== TG O-16:0_16:1_16:1 ==

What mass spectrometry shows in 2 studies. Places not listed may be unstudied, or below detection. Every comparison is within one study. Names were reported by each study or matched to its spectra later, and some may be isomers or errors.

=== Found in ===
* HEK293 cells (Homo sapiens); 1 study
* MIA PaCa-2 cells (Homo sapiens); 1 study
* ear skin (Mus musculus); 1 study